# TCDM_08489 Uncharacterized protein in Trypanosoma cruzi

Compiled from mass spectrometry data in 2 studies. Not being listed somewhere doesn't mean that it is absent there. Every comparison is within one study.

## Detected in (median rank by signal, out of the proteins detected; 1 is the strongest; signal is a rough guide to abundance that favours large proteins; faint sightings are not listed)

• cultured cells: no. 1600 of 3400 (2 studies, 1100 to 2200)
• cultured cells (Trypanosoma cruzi with Rattus norvegicus): no. 1800 of 3100 (1 study)

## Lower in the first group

• metacyclic trypomastigotes vs epimastigotes — Trypanosoma cruzi Sylvio X10 metacyclic trypomastigotes purified from culture vs Trypanosoma cruzi Sylvio X10 epimastigotes from axenic culture — 3.1x (n=4)
• amastigotes vs epimastigotes — Trypanosoma cruzi Sylvio X10 amastigotes purified from infected H9-C2 cardiomyocyte cultures vs Trypanosoma cruzi Sylvio X10 epimastigotes from axenic culture — 2.5x (n=4)
• cell-derived trypomastigotes vs epimastigotes — Trypanosoma cruzi Sylvio X10 cell culture-derived trypomastigotes from infected H9-C2 cardiomyocyte cultures vs Trypanosoma cruzi Sylvio X10 epimastigotes from axenic culture — 2.6x (n=4)